At3g15710 (Peptidase S24/S26A/S26B/S26C family protein) in Arabidopsis thaliana

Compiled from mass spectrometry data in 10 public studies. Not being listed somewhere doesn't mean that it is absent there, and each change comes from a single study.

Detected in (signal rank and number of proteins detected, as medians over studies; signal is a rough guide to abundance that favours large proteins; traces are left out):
- root: #2300 of 7600 (3 studies, 2100 to 2500)
- rosette: #2200 of 4600 (2 studies, 2100 to 2300)
- cultured cells: #2000 of 3500 (1 study)
- seedling: #2700 of 4700 (2 studies, 2100 to 3200)
- seed: #4000 of 7800 (1 study)
- whole plant: #5500 of 10000 (1 study)

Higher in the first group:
- 150 mM NaCl for 2 days vs untreated, in Col-0, in seedlings of Arabidopsis thaliana Col-0: 2.1× (n=3)